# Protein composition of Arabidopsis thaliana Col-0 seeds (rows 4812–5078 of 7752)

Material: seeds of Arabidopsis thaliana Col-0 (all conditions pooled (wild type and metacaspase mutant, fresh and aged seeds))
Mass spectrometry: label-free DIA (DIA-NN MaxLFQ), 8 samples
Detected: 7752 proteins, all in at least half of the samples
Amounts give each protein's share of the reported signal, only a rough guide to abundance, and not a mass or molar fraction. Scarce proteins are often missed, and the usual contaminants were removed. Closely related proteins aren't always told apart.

rank,gene,description,amount (ppm),seen in
4812,SMEK1,At3g06670/T8E24.10,8.4,8/8
4813,At1g11905,Endoplasmic reticulum transmembrane protein,8.4,8/8
4814,PI4KA1,Phosphatidylinositol 4-kinase alpha 1,8.4,8/8
4815,FLA16,Fasciclin-like arabinogalactan protein 16,8.4,8/8
4816,RBGD1,RNA-binding (RRM/RBD/RNP motifs) family protein,8.4,8/8
4817,CTF2A,FAD/NAD(P)-binding oxidoreductase family protein,8.4,8/8
4818,At4g32680,Transmembrane protein,8.4,8/8
4819,At1g12930,ARM repeat superfamily protein,8.4,8/8
4820,PAT2,AP-3 complex subunit beta,8.4,8/8
4821,ATG8F,Autophagy-related protein 8f,8.4,8/8
4822,NUP62,Nuclear pore complex protein NUP62,8.4,8/8
4823,At1g26750,Small ribosomal subunit protein mS23,8.4,8/8
4824,AHL11,AT-hook motif nuclear-localized protein 11,8.4,8/8
4825,ATHX,"Thioredoxin X, chloroplastic",8.4,8/8
4826,TOL4,TOM1-like protein 4,8.4,8/8
4827,F24M12.140,Altered inheritance of mitochondria protein,8.4,8/8
4828,At3g54130,Ataxin-3 homolog,8.4,8/8
4829,PUB62,U-box domain-containing protein 62,8.4,8/8
4830,At3g45740,Hydrolase family protein / HAD-superfamily protein,8.4,8/8
4831,RLK5,Receptor-like protein kinase 5,8.4,8/8
4832,NF-YC11,At3g12480/MQC3.32,8.4,8/8
4833,ATMRK1,Protein kinase superfamily protein,8.4,8/8
4834,ENDO4,Endonuclease 4,8.4,8/8
4835,At3g18760,Translation elongation factor EF1B/ribosomal protein S6 family protein,8.3,8/8
4836,At5g05210,Surfeit locus protein 6,8.3,8/8
4837,DTX19,Protein DETOXIFICATION 19,8.3,7/8
4838,BFRUCT3,"Acid beta-fructofuranosidase 3, vacuolar",8.3,8/8
4839,MSF19.3,U4/U6.U5 small nuclear ribonucleoprotein,8.3,8/8
4840,At1g20880,RNA-binding (RRM/RBD/RNP motifs) family protein,8.3,8/8
4841,MUS,F10A5.16,8.3,8/8
4842,SDJ2,Chaperone DnaJ-domain superfamily protein,8.3,8/8
4843,At5g55132,Defensin-like protein 85,8.3,8/8
4844,At2g19490,"DNA repair protein recA homolog 3, mitochondrial",8.3,8/8
4845,NTMC2T51,At1g50260,8.3,8/8
4846,MDC12.21,At5g63240,8.3,8/8
4847,At1g29060,Bet1-like protein At1g29060,8.3,8/8
4848,CRL2,At2g33600,8.3,8/8
4849,CBSDUF2,DUF21 domain-containing protein At4g14230,8.3,8/8
4850,At1g14310,F14L17.7 protein,8.3,8/8
4851,CYP72A15,Cytochrome P450 72A15,8.3,8/8
4852,ALA2,Phospholipid-transporting ATPase 2,8.3,8/8
4853,At1g04900,Protein arginine methyltransferase NDUFAF7,8.3,8/8
4854,At1g76200,NADH dehydrogenase [ubiquinone] 1 beta subcomplex subunit 2,8.3,8/8
4855,IQD29,Protein IQ-DOMAIN 29,8.3,8/8
4856,SFH2,Phosphatidylinositol/phosphatidylcholine transfer protein SFH2,8.3,5/8
4857,TTM3,Triphosphate tunnel metalloenzyme 3,8.3,8/8
4858,DHFS,Dihydrofolate synthetase,8.3,8/8
4859,At4g08310,DNA ligase,8.3,8/8
4860,FC2,"Ferrochelatase-2, chloroplastic",8.2,8/8
4861,At1g80270,"Pentatricopeptide repeat-containing protein At1g80270, mitochondrial",8.2,8/8
4862,BRIX1-2,Ribosome biogenesis protein BRX1 homolog 2,8.2,8/8
4863,At3g03160,Endoplasmic reticulum transmembrane protein,8.2,8/8
4864,At5g28460,Pentatricopeptide repeat-containing protein At5g28460,8.2,8/8
4865,MOS4,Pre-mRNA-splicing factor SPF27 homolog,8.2,8/8
4866,PP2A2,Serine/threonine-protein phosphatase PP2A-2 catalytic subunit,8.2,8/8
4867,rps14,Small ribosomal subunit protein uS14c,8.2,8/8
4868,At2g37990,Ribosome biogenesis regulatory protein homolog,8.2,8/8
4869,HDA15,Histone deacetylase 15,8.2,8/8
4870,At1g44960,SNARE associated Golgi protein family,8.2,8/8
4871,At3g18240,AT3g18240,8.2,8/8
4872,KPHMT2,"3-methyl-2-oxobutanoate hydroxymethyltransferase 2, mitochondrial",8.2,8/8
4873,At1g22970,At1g22970/F19G10_8,8.2,8/8
4874,NUGWD1,At5g11240,8.2,8/8
4875,GAUT11,Hexosyltransferase GAUT11,8.2,8/8
4876,MUG13.24,DNA repair REX1-B protein,8.2,8/8
4877,JOX2,Jasmonate-induced oxygenase 2,8.2,8/8
4878,CSLG3,Cellulose synthase-like protein G3,8.2,8/8
4879,At5g19175,Putative defensin-like protein 48,8.2,8/8
4880,4CLL2,4-coumarate--CoA ligase-like 2,8.2,8/8
4881,PRP40A,Pre-mRNA-processing protein 40A,8.2,8/8
4882,ATG18H,Autophagy-related protein 18h,8.2,8/8
4883,ZFWD1,Zinc finger CCCH domain-containing protein 48,8.2,8/8
4884,F24G16.11,Allyl alcohol dehydrogenase-like protein,8.2,8/8
4885,HSP17.8,17.8 kDa class I heat shock protein,8.2,8/8
4886,CYB561B,Transmembrane ascorbate ferrireductase 2,8.1,8/8
4887,PABN1,Polyadenylate-binding protein 1,8.1,8/8
4888,ICMTB,Protein-S-isoprenylcysteine O-methyltransferase B,8.1,8/8
4889,At5g51010,Rubredoxin-like superfamily protein,8.1,8/8
4890,At3g01590,glucose-6-phosphate 1-epimerase,8.1,8/8
4891,At5g14240,Thioredoxin superfamily protein,8.1,8/8
4892,At2g16460,Coiled-coil 90B-like protein (DUF1640),8.1,8/8
4893,AK1,"Aspartokinase 1, chloroplastic",8.1,8/8
4894,RPL35C,Large ribosomal subunit protein uL29x,8.1,8/8
4895,At5g27410,Branched-chain-amino-acid aminotransferase-like protein 2,8.1,8/8
4896,RUS2,"Protein root UVB sensitive 2, chloroplastic",8.1,8/8
4897,At1g64760,"Glucan endo-1,3-beta-glucosidase 8",8.1,8/8
4898,CYP57,Peptidyl-prolyl cis-trans isomerase CYP57,8.1,8/8
4899,T21F11.5,Small ribosomal subunit protein uS15c,8.1,8/8
4900,REM19,B3 domain-containing protein REM19,8.1,8/8
4901,At5g25070,Neurofilament light protein,8.1,8/8
4902,CLH1,Chlorophyllase-1,8.1,8/8
4903,At1g31130,F28K20.6 protein,8.1,8/8
4904,WDR26,WD repeat-containing protein 26 homolog,8.1,8/8
4905,RBL20,Rhomboid-like protein 20,8.1,8/8
4906,DL3755W,Ubiquitin fusion degradation UFD1 family protein,8.1,8/8
4907,CHR10,Probable helicase CHR10,8.1,8/8
4908,EMB2761,"Threonine--tRNA ligase, chloroplastic/mitochondrial 2",8.1,8/8
4909,At4g38225,Glycerol kinase,8,8/8
4910,IMP1B,Mitochondrial ATP-independent inner membrane protease subunit 2,8,8/8
4911,At2g36290,Alpha/beta-Hydrolases superfamily protein,8,8/8
4912,At4g36190,At4g36190,8,8/8
4913,MAG2,RINT1-like protein MAG2,8,8/8
4914,ML4,Protein MEI2-like 4,8,8/8
4915,ATG8H,Autophagy-related protein 8h,8,8/8
4916,At5g20200,Nucleoporin-like protein,8,8/8
4917,CCB1,"Protein COFACTOR ASSEMBLY OF COMPLEX C SUBUNIT B CCB1, chloroplastic",8,8/8
4918,At1g19370,F18O14.9,8,8/8
4919,At4g11060,"Single-stranded DNA-binding protein, mitochondrial",8,8/8
4920,NUP35,Nuclear pore complex protein NUP35,8,8/8
4921,COX15,Heme A synthase COX15,8,8/8
4922,RPAC43,DNA-directed RNA polymerases I and III subunit RPAC1,8,8/8
4923,At2g02570,Nucleic acid binding/RNA binding protein,8,8/8
4924,ECI1,"Enoyl-CoA delta isomerase 1, peroxisomal",8,8/8
4925,At2g25970,F17H15.1/F17H15.1,8,8/8
4926,At2g39725,Expressed protein,8,8/8
4927,At4g17270,Putative MO25-like protein At4g17270,8,8/8
4928,THO1,THO complex subunit 1,8,8/8
4929,At1g49520,At1g49520,8,8/8
4930,At1g17620,At1g17620/F11A6_23,8,8/8
4931,VPS28-1,Vacuolar protein sorting-associated protein 28 homolog 1,8,8/8
4932,At4g26160,"Thioredoxin-like 2-1, chloroplastic",8,8/8
4933,NTL9,Protein NTM1-like 9,7.9,8/8
4934,F22O6_150,Late embryogenesis abundant (LEA) hydroxyproline-rich glycoprotein family,7.9,8/8
4935,LHCB4.2,"Chlorophyll a-b binding protein CP29.2, chloroplastic",7.9,7/8
4936,SWC4,SWR1-complex protein 4,7.9,8/8
4937,STIPL1,Septin and tuftelin-interacting protein 1 homolog 1,7.9,8/8
4938,MEM1,C3HC zinc finger-like protein,7.9,8/8
4939,At5g09995,Transmembrane protein,7.9,8/8
4940,HISN1A,"ATP phosphoribosyltransferase 1, chloroplastic",7.9,8/8
4941,PICC,Early endosome antigen,7.9,8/8
4942,NHX6,Sodium/hydrogen exchanger 6,7.9,8/8
4943,TPR5,Tetratricopeptide repeat (TPR)-like superfamily protein,7.9,8/8
4944,F18P9_20,Zinc knuckle (CCHC-type) family protein,7.9,8/8
4945,At3g07140,GPI transamidase component Gpi16 subunit family protein,7.9,8/8
4946,ATORM1,ORMDL family protein,7.9,8/8
4947,JMJ14,Lysine-specific demethylase JMJ14,7.9,8/8
4948,RABA5D,Ras-related protein RABA5d,7.9,8/8
4949,At3g25680,SLH domain protein,7.9,8/8
4950,At2g40090,Putative ABC1 protein At2g40090,7.9,8/8
4951,PAE2,Pectin acetylesterase 2,7.9,8/8
4952,PNG1,Peptide-N(4)-(N-acetyl-beta-glucosaminyl)asparagine amidase,7.9,8/8
4953,PME53,Probable pectinesterase 53,7.9,8/8
4954,At3g23620,Ribosome production factor 2 homolog,7.9,8/8
4955,At1g18610,F25I16.5 protein,7.9,8/8
4956,RRP42,Ribosomal RNA-processing protein 42,7.9,8/8
4957,At4g28355,Large ribosomal subunit protein uL22c,7.9,8/8
4958,NRT2.7,High affinity nitrate transporter 2.7,7.9,8/8
4959,PWP2,Periodic tryptophan protein 2,7.9,8/8
4960,P4H9,Probable prolyl 4-hydroxylase 9,7.9,8/8
4961,ISTL2,At1g25420/F2J7_16,7.9,8/8
4962,SEC5B,Exocyst complex component SEC5B,7.9,8/8
4963,At3g47560,Alpha/beta-Hydrolases superfamily protein,7.9,8/8
4964,AHA2,"ATPase 2, plasma membrane-type",7.9,8/8
4965,GRXS14,"Monothiol glutaredoxin-S14, chloroplastic",7.9,8/8
4966,UGE2,UDP-glucose 4-epimerase 2,7.8,8/8
4967,SLP2,At5g54100,7.8,8/8
4968,At2g47780,REF/SRPP-like protein At2g47780,7.8,8/8
4969,CCZ1B,Vacuolar fusion protein CCZ1 homolog B,7.8,8/8
4970,At3g20170,ARM repeat superfamily protein,7.8,8/8
4971,PARP1,Poly [ADP-ribose] polymerase 1,7.8,8/8
4972,MSRB1,"Peptide methionine sulfoxide reductase B1, chloroplastic",7.8,8/8
4973,At5g16040,At5g16040,7.8,8/8
4974,SNL3,Paired amphipathic helix protein Sin3-like 3,7.8,8/8
4975,ABCI20,ABC transporter I family member 20,7.8,8/8
4976,LSG1-1,GTPase LSG1-1,7.8,8/8
4977,At1g22410,Phospho-2-dehydro-3-deoxyheptonate aldolase,7.8,8/8
4978,RANBPM,Ran-binding protein M homolog,7.8,8/8
4979,At3g22520,Spindle assembly abnormal protein,7.8,8/8
4980,rpoB,DNA-directed RNA polymerase subunit beta,7.8,8/8
4981,NAA20,N-terminal acetyltransferase B complex catalytic subunit NAA20,7.8,8/8
4982,At1g50450,At1g50450/F11F12_20,7.8,8/8
4983,CDS1,Phosphatidate cytidylyltransferase 1,7.8,8/8
4984,MQM1.5,At5g23680,7.8,8/8
4985,ADT1,"Arogenate dehydratase/prephenate dehydratase 1, chloroplastic",7.8,8/8
4986,LOG2,Probable E3 ubiquitin-protein ligase LOG2,7.8,8/8
4987,At5g02740,At5g02740,7.8,8/8
4988,GPI8,Peptidase C13 family,7.8,8/8
4989,SCPL51,Serine carboxypeptidase-like 51,7.8,8/8
4990,At5g04070,At5g04070,7.8,8/8
4991,At1g11480,Eukaryotic translation initiation factor-like protein,7.8,8/8
4992,UBN1,Ubinuclein-1,7.8,8/8
4993,MBD2,Methyl-CpG-binding domain-containing protein 2,7.8,8/8
4994,QSOX2,Sulfhydryl oxidase 2,7.7,8/8
4995,TBL41,Protein trichome birefringence-like 41,7.7,6/8
4996,At5g03900,"Uncharacterized protein At5g03900, chloroplastic",7.7,8/8
4997,RSA1,Protein SHORT ROOT IN SALT MEDIUM 1,7.7,8/8
4998,VPS3,Vacuolar sorting protein 3,7.7,8/8
4999,MOB1A,MOB kinase activator-like 1A,7.7,8/8
5000,INVE,"Alkaline/neutral invertase E, chloroplastic",7.7,8/8
5001,At1g13730,At1g13730,7.7,8/8
5002,DABB1,Stress-response A/B barrel domain-containing protein DABB1,7.7,8/8
5003,RPL2-N,"Large ribosomal subunit protein uL2mz, N-terminal part",7.7,8/8
5004,PFP-ALPHA2,Pyrophosphate--fructose 6-phosphate 1-phosphotransferase subunit alpha 2,7.7,8/8
5005,MFB16.9,SEC12-like protein,7.7,8/8
5006,HVA22I,HVA22-like protein i,7.7,8/8
5007,CLPF,"Clp protease adapter protein ClpF, chloroplastic",7.7,8/8
5008,FACT,Fatty alcohol:caffeoyl-CoA acyltransferase,7.7,8/8
5009,At1g65150,T23K8.6,7.7,8/8
5010,MQM1.2,DNA-directed RNA polymerase III subunit RPC6,7.7,8/8
5011,WRKY1,WRKY transcription factor 1,7.7,8/8
5012,HCC2,"Protein SCO1 homolog 2, mitochondrial",7.7,7/8
5013,GLP10,Germin-like protein subfamily 2 member 4,7.7,8/8
5014,At2g25670,Expressed protein,7.7,8/8
5015,SBT3.13,Subtilisin-like protease SBT3.13,7.7,4/8
5016,STKL2,Transcription factor STKL2,7.7,8/8
5017,CPL4,RNA polymerase II C-terminal domain phosphatase-like 4,7.7,8/8
5018,APUM24,Pumilio homolog 24,7.7,8/8
5019,ABCB6,ABC transporter B family member 6,7.7,8/8
5020,UGT91C1,UDP-glycosyltransferase 91C1,7.6,8/8
5021,ABI2,Protein phosphatase 2C 77,7.6,8/8
5022,TYW1,S-adenosyl-L-methionine-dependent tRNA 4-demethylwyosine synthase,7.6,8/8
5023,PSB33,Rieske (2Fe-2S) domain-containing protein,7.6,8/8
5024,ML2,Protein MEI2-like 2,7.6,8/8
5025,At2g25800,Elongation factor Ts (DUF810),7.6,8/8
5026,SH3P2,SH3 domain-containing protein 2,7.6,8/8
5027,MTPC3,Putative metal tolerance protein C3,7.6,8/8
5028,SKI2,DExH-box ATP-dependent RNA helicase DExH11,7.6,8/8
5029,RPS2,Small ribosomal subunit protein uS2m,7.6,8/8
5030,At3g11320/At5g05820,Probable sugar phosphate/phosphate translocator At3g11320,7.6,8/8
5031,PAP18,Purple acid phosphatase 18,7.6,8/8
5032,At1g14910,Putative clathrin assembly protein At1g14910,7.6,8/8
5033,At1g27752,Ubiquitin system component Cue protein,7.6,8/8
5034,At3g19508,LYR motif-containing protein At3g19508,7.6,8/8
5035,At5g58800,Probable NAD(P)H dehydrogenase (quinone) FQR1-like 3,7.6,8/8
5036,ARC5,Dynamin-like protein ARC5,7.6,8/8
5037,At1g53710,Calcineurin-like metallo-phosphoesterase superfamily protein,7.6,8/8
5038,DDB2,Protein DAMAGED DNA-BINDING 2,7.6,8/8
5039,At1g24610,F21J9.27,7.6,8/8
5040,At2g40860/At2g40870,Protein kinase and PP2C-like domain-containing protein,7.6,8/8
5041,At3g29170,At3g29170,7.6,8/8
5042,RDM16,Protein RDM16,7.6,8/8
5043,BRN2,RNA-binding protein BRN2,7.6,8/8
5044,ECT4,YTH domain-containing protein ECT4,7.6,8/8
5045,At5g16870,peptidyl-tRNA hydrolase,7.6,8/8
5046,TOM20-3,Mitochondrial import receptor subunit TOM20-3,7.6,8/8
5047,FLN1,"Fructokinase-like 1, chloroplastic",7.6,8/8
5048,FPG1,Formamidopyrimidine-DNA glycosylase,7.6,8/8
5049,At5g22020,At5g22020,7.6,8/8
5050,MPK3,Mitogen-activated protein kinase 3,7.6,8/8
5051,AAP1,Amino acid permease 1,7.6,8/8
5052,LRR-RLK,non-specific serine/threonine protein kinase,7.5,8/8
5053,ATRPAC42,DNA-directed RNA polymerase family protein,7.5,8/8
5054,FPA,Flowering time control protein FPA,7.5,8/8
5055,ANU7,Embryo defective 2737,7.5,8/8
5056,PAT07,Probable protein S-acyltransferase 7,7.5,8/8
5057,At1g64065,Late embryogenesis abundant protein At1g64065,7.5,8/8
5058,ARAC3,Rac-like GTP-binding protein ARAC3,7.5,8/8
5059,At5g25590,DNA ligase (DUF630 and DUF632),7.5,8/8
5060,SEH1,Protein SEH1,7.5,8/8
5061,MJK13.14,AT3g15480/MJK13_14,7.5,8/8
5062,GOLS1,Galactinol synthase 1,7.5,8/8
5063,At3g58640,non-specific serine/threonine protein kinase,7.5,8/8
5064,ATMAP4K,non-specific serine/threonine protein kinase,7.5,8/8
5065,MEE50,ARM repeat superfamily protein,7.5,8/8
5066,At3g54970,D-aminoacid aminotransferase-like PLP-dependent enzymes superfamily protein,7.5,8/8
5067,PFP-BETA2,Pyrophosphate--fructose 6-phosphate 1-phosphotransferase subunit beta 2,7.5,8/8
5068,KLCR3,Protein KINESIN LIGHT CHAIN-RELATED 3,7.5,8/8
5069,At2g18900,Transducin/WD40 repeat-like superfamily protein,7.5,8/8
5070,NUP93B,Nuclear pore complex protein NUP93B,7.5,8/8
5071,ARP2,Actin-related protein 2,7.5,8/8
5072,CCR4-2,Carbon catabolite repressor protein 4 homolog 2,7.5,8/8
5073,PAP12,"Probable plastid-lipid-associated protein 12, chloroplastic",7.5,8/8
5074,ZDS1,"Zeta-carotene desaturase, chloroplastic/chromoplastic",7.5,8/8
5075,GC5,Golgin candidate 5,7.5,8/8
5076,MEFG2,"Elongation factor G-2, mitochondrial",7.5,8/8
5077,PDIL5-1,Protein disulfide-isomerase 5-1,7.5,8/8
5078,At1g24240,At1g24240/F3I6_17,7.5,8/8